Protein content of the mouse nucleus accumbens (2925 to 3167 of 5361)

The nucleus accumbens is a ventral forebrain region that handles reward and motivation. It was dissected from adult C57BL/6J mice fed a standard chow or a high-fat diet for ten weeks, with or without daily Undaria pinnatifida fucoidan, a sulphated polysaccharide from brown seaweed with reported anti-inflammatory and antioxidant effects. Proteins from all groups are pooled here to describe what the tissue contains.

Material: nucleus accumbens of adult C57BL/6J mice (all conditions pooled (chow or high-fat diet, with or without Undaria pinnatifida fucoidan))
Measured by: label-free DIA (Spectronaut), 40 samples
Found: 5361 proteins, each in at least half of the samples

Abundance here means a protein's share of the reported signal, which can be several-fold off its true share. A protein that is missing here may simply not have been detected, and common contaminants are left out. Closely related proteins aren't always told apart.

2925. Ociad1, OCIA domain-containing protein 1; 25 ppm
2926. Tecpr2, Protein Tecpr2; 25 ppm
2927. Ate1, Arginyl-tRNA--protein transferase 1; 25 ppm
2928. Ttl, Tubulin--tyrosine ligase; 25 ppm
2929. Get4, Golgi to ER traffic protein 4 homolog; 25 ppm
2930. Rars2, Probable arginine--tRNA ligase, mitochondrial; 25 ppm
2931. Tagln, Transgelin; 25 ppm
2932. Tmx1, Thioredoxin-related transmembrane protein 1; 25 ppm
2933. Rdh11, Retinol dehydrogenase 11; 25 ppm
2934. Csl, Citrate synthase; 25 ppm
2935. Tmem132a, Transmembrane protein 132A; 25 ppm
2936. Map3k10, Mitogen-activated protein kinase kinase kinase 10; 25 ppm
2937. Csnk1a1, Casein kinase I isoform alpha; 25 ppm
2938. Prkaa1, 5'-AMP-activated protein kinase catalytic subunit alpha-1; 25 ppm
2939. Oxnad1, Oxidoreductase NAD-binding domain-containing protein 1; 24 ppm
2940. Nup155, Nuclear pore complex protein Nup155; 24 ppm
2941. Farp1, FERM, ARHGEF and pleckstrin domain-containing protein 1; 24 ppm
2942. Mrps9, Small ribosomal subunit protein uS9m; 24 ppm
2943. Rbsn, Rabenosyn-5; 24 ppm
2944. Dpp9, Dipeptidyl peptidase 9; 24 ppm
2945. Akap12, A-kinase anchor protein 12; 24 ppm
2946. RTRAF, RNA transcription, translation and transport factor protein; 24 ppm
2947. Rab24, Ras-related protein Rab-24; 24 ppm
2948. Ppp2r2c, Serine/threonine-protein phosphatase 2A 55 kDa regulatory subunit B gamma isoform; 24 ppm
2949. Ndufaf7, Protein arginine methyltransferase NDUFAF7, mitochondrial; 24 ppm
2950. Camsap1, Calmodulin-regulated spectrin-associated protein 1; 24 ppm
2951. Gabra1, Gamma-aminobutyric acid receptor subunit alpha-1; 24 ppm
2952. Stat3, Signal transducer and activator of transcription 3; 24 ppm
2953. Ranbp2, E3 SUMO-protein ligase RanBP2; 24 ppm
2954. Atg2b, Autophagy-related protein 2 homolog B; 24 ppm
2955. Lrfn4, Leucine-rich repeat and fibronectin type-III domain-containing protein 4; 24 ppm
2956. Rimbp2, RIMS-binding protein 2; 24 ppm
2957. Epg5, Ectopic P granules protein 5 homolog; 24 ppm
2958. Bmpr2, Bone morphogenetic protein receptor type-2; 24 ppm
2959. Slmap, Sarcolemmal membrane-associated protein; 24 ppm
2960. Fmnl1, Formin-like 1, isoform CRA_c; 24 ppm
2961. Fdx2, Ferredoxin-2, mitochondrial; 24 ppm
2962. Nudcd1, NudC domain-containing protein 1; 24 ppm
2963. Pir, Pirin; 24 ppm
2964. Raph1, Protein Raph1; 24 ppm
2965. Cpne7, Copine-7; 24 ppm
2966. Eif2b2, Translation initiation factor eIF2B subunit beta; 24 ppm
2967. Tdrkh, Tudor and KH domain-containing protein; 24 ppm
2968. Osbpl6, Oxysterol-binding protein-related protein 6; 24 ppm
2969. Otud6b, Deubiquitinase OTUD6B; 24 ppm
2970. Desi1, Desumoylating isopeptidase 1; 24 ppm
2971. Aldoart2, Fructose-bisphosphate aldolase; 24 ppm
2972. Babam1, BRISC and BRCA1-A complex member 1; 24 ppm
2973. Eif4a3, Eukaryotic initiation factor 4A-III; 24 ppm
2974. Clstn3, Calsyntenin-3; 24 ppm
2975. Anapc4, Anaphase-promoting complex subunit 4; 24 ppm
2976. Ubqln4, Ubiquilin-4; 24 ppm
2977. Impdh1, Inosine-5'-monophosphate dehydrogenase 1; 24 ppm
2978. Thsd7a, Thrombospondin type-1 domain-containing protein 7A; 24 ppm
2979. Rhot2, Mitochondrial Rho GTPase 2; 24 ppm
2980. Cdk18, Cyclin-dependent kinase 18; 24 ppm
2981. Slc25a18, Mitochondrial glutamate carrier 2; 24 ppm
2982. Pianp, PILR alpha-associated neural protein; 24 ppm
2983. Eif6, Eukaryotic translation initiation factor 6; 24 ppm
2984. Mrps5, Small ribosomal subunit protein uS5m; 24 ppm
2985. Numa1, Nuclear mitotic apparatus protein 1; 24 ppm
2986. Erlin2, Erlin-2; 24 ppm
2987. Elp2, Elongator complex protein 2; 24 ppm
2988. Mtmr12, Myotubularin-related protein 12; 24 ppm
2989. Lrsam1, E3 ubiquitin-protein ligase LRSAM1; 24 ppm
2990. Apba1, Amyloid-beta A4 precursor protein-binding family A member 1; 24 ppm
2991. Pmm2, Phosphomannomutase 2; 24 ppm
2992. Bcat2, Branched-chain-amino-acid aminotransferase, mitochondrial; 24 ppm
2993. Arsa, Arylsulfatase A; 24 ppm
2994. Fubp1, Far upstream element-binding protein 1; 24 ppm
2995. Armcx3, Armadillo repeat-containing X-linked protein 3; 24 ppm
2996. Mfsd6, Major facilitator superfamily domain-containing protein 6; 24 ppm
2997. Mrtfb, Myocardin-related transcription factor B; 24 ppm
2998. Nup133, Nuclear pore complex protein Nup133; 24 ppm
2999. Cyp51a1, Lanosterol 14-alpha demethylase; 24 ppm
3000. Washc1, WASH complex subunit 1; 24 ppm
3001. Hspa13, Heat shock 70 kDa protein 13; 24 ppm
3002. Rpl13a, Large ribosomal subunit protein uL13; 23 ppm
3003. Ankrd13d, Ankyrin repeat domain-containing protein 13D; 23 ppm
3004. Spock2, Testican-2; 23 ppm
3005. Tars2, Threonine--tRNA ligase, mitochondrial; 23 ppm
3006. Tceal5, Transcription elongation factor A protein-like 5; 23 ppm
3007. Nudcd2, NudC domain-containing protein 2; 23 ppm
3008. Osgep, tRNA N6-adenosine threonylcarbamoyltransferase; 23 ppm
3009. Daam1, Disheveled-associated activator of morphogenesis 1; 23 ppm
3010. Brox, BRO1 domain-containing protein BROX; 23 ppm
3011. Cad, Multifunctional protein CAD; 23 ppm
3012. Umps, Uridine 5'-monophosphate synthase; 23 ppm
3013. Ntmt1, N-terminal Xaa-Pro-Lys N-methyltransferase 1; 23 ppm
3014. Csnk1d, Casein kinase I isoform delta; 23 ppm
3015. Hdac11, Histone deacetylase 11; 23 ppm
3016. Tbc1d10a, TBC1 domain family member 10A; 23 ppm
3017. Ndufaf3, NADH dehydrogenase [ubiquinone] 1 alpha subcomplex assembly factor 3; 23 ppm
3018. Lrrc8d, Volume-regulated anion channel subunit LRRC8D; 23 ppm
3019. Cda, Cytidine deaminase; 23 ppm
3020. Atg5, Autophagy protein 5; 23 ppm
3021. Suox, Sulfite oxidase, mitochondrial; 23 ppm
3022. Panx1, Pannexin-1; 23 ppm
3023. Ggps1, Geranylgeranyl pyrophosphate synthase; 23 ppm
3024. Adam11, Disintegrin and metalloproteinase domain-containing protein 11; 23 ppm
3025. Myl6b, Myosin light chain 6B; 23 ppm
3026. Nemf, Ribosome quality control complex subunit NEMF; 23 ppm
3027. Ndufa11, NADH dehydrogenase [ubiquinone] 1 alpha subcomplex subunit 11; 23 ppm
3028. Brk1, Protein BRICK1; 23 ppm
3029. Gale, UDP-glucose 4-epimerase; 23 ppm
3030. Grk6, G protein-coupled receptor kinase 6; 23 ppm
3031. Rbm3, RNA-binding protein 3; 23 ppm
3032. Cc2d1a, Coiled-coil and C2 domain-containing protein 1A; 23 ppm
3033. Rpl35a, Large ribosomal subunit protein eL33; 23 ppm
3034. Ric8b, Chaperone Ric-8B; 23 ppm
3035. Fam234b, Protein FAM234B; 23 ppm
3036. Cstb, Cystatin-B; 23 ppm
3037. Rnps1, RNA-binding protein with serine-rich domain 1; 23 ppm
3038. Mgrn1, E3 ubiquitin-protein ligase MGRN1; 23 ppm
3039. Opalin, Opalin; 23 ppm
3040. Gk, Glycerol kinase; 23 ppm
3041. Dcaf1, DDB1- and CUL4-associated factor 1; 23 ppm
3042. Tnfaip8l3, Tumor necrosis factor alpha-induced protein 8-like protein 3; 23 ppm
3043. Actl6b, Actin-like protein 6B; 23 ppm
3044. Ube2h, Ubiquitin-conjugating enzyme E2 H; 23 ppm
3045. Enpp5, Ectonucleotide pyrophosphatase/phosphodiesterase family member 5; 23 ppm
3046. Hspa14, Heat shock 70 kDa protein 14; 23 ppm
3047. RtcA, RNA 3'-terminal phosphate cyclase; 23 ppm
3048. Cnnm1, Metal transporter CNNM1; 23 ppm
3049. Fgg, Fibrinogen gamma chain; 23 ppm
3050. Dock10, Dedicator of cytokinesis protein 10; 23 ppm
3051. Gys1, Glycogen [starch] synthase, muscle; 23 ppm
3052. Dnajb6, DnaJ homolog subfamily B member 6; 23 ppm
3053. Ddx46, Probable ATP-dependent RNA helicase DDX46; 23 ppm
3054. Rpl5, Large ribosomal subunit protein uL18; 23 ppm
3055. Eif1b, Eukaryotic translation initiation factor 1b; 23 ppm
3056. Diaph1, Protein diaphanous homolog 1; 23 ppm
3057. Rhoc, Rho-related GTP-binding protein RhoC; 23 ppm
3058. Slc38a3, Sodium-coupled neutral amino acid transporter 3; 23 ppm
3059. Polr2i, DNA-directed RNA polymerase II subunit RPB9; 23 ppm
3060. Ccs, Copper chaperone for superoxide dismutase; 23 ppm
3061. Mfn2, Mitofusin-2; 23 ppm
3062. Cnst, Consortin; 23 ppm
3063. Gpt2, Alanine aminotransferase 2; 23 ppm
3064. 2310061I04Rik, MCG141136, isoform CRA_a; 23 ppm
3065. Rnf126, E3 ubiquitin-protein ligase RNF126; 23 ppm
3066. Mrpl39, Large ribosomal subunit protein mL39; 23 ppm
3067. Capn1, Calpain-1 catalytic subunit; 23 ppm
3068. Shoc2, Leucine-rich repeat protein SHOC-2; 23 ppm
3069. Cryzl2, Quinone oxidoreductase-like protein 2; 23 ppm
3070. Cetn2, Centrin-2; 22 ppm
3071. Wdr45, WD repeat domain phosphoinositide-interacting protein 4; 22 ppm
3072. Eml4, Echinoderm microtubule-associated protein-like 4; 22 ppm
3073. Ephb1, Ephrin type-B receptor 1; 22 ppm
3074. Brinp2, BMP/retinoic acid-inducible neural-specific protein 2; 22 ppm
3075. Srsf6, Serine/arginine-rich splicing factor 6; 22 ppm
3076. Lpcat1, Lysophosphatidylcholine acyltransferase 1; 22 ppm
3077. Rem2, GTP-binding protein REM 2; 22 ppm
3078. Unc5a, Netrin receptor UNC5A; 22 ppm
3079. Mrpl21, Large ribosomal subunit protein bL21m; 22 ppm
3080. Tpr, Nuclear pore complex-associated intranuclear coiled-coil protein TPR; 22 ppm
3081. Fmnl2, Formin-like protein 2; 22 ppm
3082. Slc9a6, Sodium/hydrogen exchanger 6; 22 ppm
3083. Ppfia2, Liprin-alpha-2; 22 ppm
3084. Dap3, Small ribosomal subunit protein mS29; 22 ppm
3085. Fubp3, Far upstream element (FUSE) binding protein 3; 22 ppm
3086. Kcna6, Potassium voltage-gated channel subfamily A member 6; 22 ppm
3087. Safb, Scaffold attachment factor B1; 22 ppm
3088. Copg1, Coatomer subunit gamma-1; 22 ppm
3089. Ggact, Gamma-glutamylaminecyclotransferase; 22 ppm
3090. Uros, Uroporphyrinogen-III synthase; 22 ppm
3091. Mapk8, Mitogen-activated protein kinase 8; 22 ppm
3092. Bri3bp, BRI3-binding protein; 22 ppm
3093. Slc2a13, Proton myo-inositol cotransporter; 22 ppm
3094. Gatm, Glycine amidinotransferase, mitochondrial; 22 ppm
3095. Grik2, Glutamate receptor ionotropic, kainate 2; 22 ppm
3096. Arf3, ADP-ribosylation factor 3; 22 ppm
3097. Ptpmt1, Phosphatidylglycerophosphatase and protein-tyrosine phosphatase 1; 22 ppm
3098. Klhl36, Kelch-like protein 36; 22 ppm
3099. Fbxl20, F-box/LRR-repeat protein 20; 22 ppm
3100. Trhde, Thyrotropin-releasing hormone-degrading ectoenzyme; 22 ppm
3101. Rbm39, RNA-binding protein 39; 22 ppm
3102. B630019K06Rik, Protein B630019K06Rik; 22 ppm
3103. Sestd1, SEC14 domain and spectrin repeat-containing protein 1; 22 ppm
3104. Fyn, Tyrosine-protein kinase Fyn; 22 ppm
3105. Acp2, Lysosomal acid phosphatase; 22 ppm
3106. Mesd, LRP chaperone MESD; 22 ppm
3107. Tspan2, Tetraspanin-2; 22 ppm
3108. Mtif2, Translation initiation factor IF-2, mitochondrial; 22 ppm
3109. Sorbs2, Sorbin and SH3 domain-containing protein 2; 22 ppm
3110. Tiam1, Rho guanine nucleotide exchange factor TIAM1; 22 ppm
3111. Mrpl3, Large ribosomal subunit protein uL3m; 22 ppm
3112. Phospho1, Phosphoethanolamine/phosphocholine phosphatase; 22 ppm
3113. Gbf1, Golgi-specific brefeldin A-resistance guanine nucleotide exchange factor 1; 22 ppm
3114. Pla2g15, Lysosomal phospholipase A and acyltransferase; 22 ppm
3115. Cspg4, Chondroitin sulfate proteoglycan 4; 22 ppm
3116. Lgi2, Leucine-rich repeat LGI family member 2; 22 ppm
3117. Itgb8, Integrin beta-8; 22 ppm
3118. Grpel1, GrpE protein homolog 1, mitochondrial; 22 ppm
3119. Psmf1, Proteasome inhibitor PI31 subunit; 22 ppm
3120. Dennd11, DENN domain-containing protein 11; 22 ppm
3121. Tpm4, Tropomyosin alpha-4 chain; 22 ppm
3122. Eif2b1, Translation initiation factor eIF2B subunit alpha; 22 ppm
3123. Srsf10, Serine/arginine-rich splicing factor 10; 22 ppm
3124. Ltn1, E3 ubiquitin-protein ligase listerin; 21 ppm
3125. Coq8a, Atypical kinase COQ8A, mitochondrial; 21 ppm
3126. Serpinb9, Protein Serpinb9; 21 ppm
3127. Tmem132b, Protein Tmem132b; 21 ppm
3128. Tgm2, Protein-glutamine gamma-glutamyltransferase 2; 21 ppm
3129. Glmn, Glomulin; 21 ppm
3130. Rgs12, Regulator of G-protein signaling 12; 21 ppm
3131. Asap2, Arf-GAP with SH3 domain, ANK repeat and PH domain-containing protein 2; 21 ppm
3132. Fam151b, Protein FAM151B; 21 ppm
3133. Pfkfb2, 6-phosphofructo-2-kinase/fructose-2,6-bisphosphatase 2; 21 ppm
3134. Mtmr6, Phosphatidylinositol-3,5-bisphosphate 3-phosphatase MTMR6; 21 ppm
3135. Ubxn7, MCG129950, isoform CRA_a; 21 ppm
3136. Q8VE95, UPF0598 protein C8orf82 homolog; 21 ppm
3137. Sardh, Sarcosine dehydrogenase, mitochondrial; 21 ppm
3138. Naa30, N-alpha-acetyltransferase 30; 21 ppm
3139. Katnb1, Katanin p80 WD40 repeat-containing subunit B1; 21 ppm
3140. Cacnb1, Voltage-dependent L-type calcium channel subunit beta-1; 21 ppm
3141. Rilpl1, RILP-like protein 1; 21 ppm
3142. Palmd, Palmdelphin; 21 ppm
3143. Lin7c, Protein lin-7 homolog C; 21 ppm
3144. Ago1, Protein argonaute-1; 21 ppm
3145. Ciao2b, Cytosolic iron-sulfur assembly component 2B; 21 ppm
3146. Ctnnbl1, Beta-catenin-like protein 1; 21 ppm
3147. Arhgap21, Rho GTPase-activating protein 21; 21 ppm
3148. Prrc1, Protein PRRC1; 21 ppm
3149. Ntng1, Netrin-G1; 21 ppm
3150. Mars2, Methionine--tRNA ligase, mitochondrial; 21 ppm
3151. Tbc1d17, TBC1 domain family member 17; 21 ppm
3152. Tm9sf2, Transmembrane 9 superfamily member 2; 21 ppm
3153. Ube2f, NEDD8-conjugating enzyme UBE2F; 21 ppm
3154. Myadm, Myeloid-associated differentiation marker; 21 ppm
3155. Scyl1, N-terminal kinase-like protein; 21 ppm
3156. Rftn2, Raftlin-2; 21 ppm
3157. Ndufs4, NADH dehydrogenase [ubiquinone] iron-sulfur protein 4, mitochondrial; 21 ppm
3158. Dgki, Diacylglycerol kinase iota; 21 ppm
3159. Pls1, Plastin-1; 21 ppm
3160. Brcc3, Lys-63-specific deubiquitinase BRCC36; 21 ppm
3161. Cpne9, Copine-9; 21 ppm
3162. Selenoo, Protein adenylyltransferase SelO, mitochondrial; 21 ppm
3163. Mgst3, Glutathione S-transferase 3, mitochondrial; 21 ppm
3164. Cyth2, Cytohesin-2; 21 ppm
3165. Adcy1, Adenylate cyclase type 1; 21 ppm
3166. Xpnpep3, Xaa-Pro aminopeptidase 3; 21 ppm
3167. Q9CYS6, Uncharacterized protein C2orf72 homolog; 21 ppm